Arabidopsis thaliana RH17 (DEAD-box ATP-dependent RNA helicase 17)

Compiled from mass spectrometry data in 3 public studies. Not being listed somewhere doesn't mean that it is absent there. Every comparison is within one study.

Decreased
• Arabidopsis thaliana cell suspension cultures | light-grown vs dark-grown | quantified only in dark (n=4)
• Arabidopsis thaliana Col-0 plants | nitrogen starvation vs control with nitrogen | quantified only in control (n=4)

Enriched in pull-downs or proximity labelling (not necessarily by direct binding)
• anti-FLAG immunoprecipitates from crosslinked nuclei of Arabidopsis thaliana seedlings | VRN1-FLAG line #37 IP vs IP in wild type without the transgene | 7.7-fold (n=2)